## Targeted polar metabolites in particulate matter from surface seawater off the western Antarctic Peninsula (HILIC, positive mode)

Surface seawater was collected in November 2018 near Palmer Station on Anvers Island. It was filtered to capture the particulate fraction, mostly phytoplankton and bacteria. Small polar metabolites were extracted from the filters and quantified against a targeted panel of standards by HILIC LC-MS in positive ion mode. Values are each compound's percentage share of the summed measured metabolites.

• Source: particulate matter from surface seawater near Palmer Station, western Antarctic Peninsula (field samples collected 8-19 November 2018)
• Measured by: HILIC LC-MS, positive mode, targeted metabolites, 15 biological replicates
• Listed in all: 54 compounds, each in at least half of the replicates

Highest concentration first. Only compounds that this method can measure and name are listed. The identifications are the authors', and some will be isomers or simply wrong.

rank	compound
1	Proline
2	Glucosylglycerol
3	Alanine
4	Glutamic acid
5	Glutamine
6	Glycerophosphocholine
7	N-Acetylserine
8	Aspartic acid
9	Hypotaurine
10	beta-Alanine
11	Homoserine
12	Asparagine
13	Cysteinylglycine
14	Betaine
15	Homarine
16	Threonine
17	Arginine
18	Choline
19	Serine
20	Lysine
21	Tyrosine
22	Glutathione disulfide
23	Guanine
24	Nicotinic acid or Nicotinamide
25	beta-Glutamic acid
26	Leucine or Isoleucine
27	Histidine
28	Glycine
29	Citrulline
30	4-Hydroxyisoleucine
31	Hypoxanthine
32	Trigonelline
33	Trimethylamine N-oxide
34	N-Acetylglucosamine
35	Cytosine
36	Carnitine
37	Adenine
38	CAR 2:0
39	trans-4-Hydroxyproline
40	Argininosuccinic acid
41	Cystathionine
42	Stachydrine
43	Creatine
44	Ophthalmic acid
45	Ectoine
46	Trimethyllysine
47	N6-Acetyllysine
48	CAR 3:0
49	Turicine
50	Betonicine
51	Muramic acid
52	Anserine
53	Methylmalonylcarnitine
54	6-Methyladenine

Proline, glucosylglycerol, alanine and glutamic acid lead the list. Several of the listed compounds act as compatible solutes that marine microbes use to balance osmotic pressure, including proline, glucosylglycerol, glycine betaine and homarine. Only compounds on the targeted panel are covered, so lipids and many other metabolites are not represented.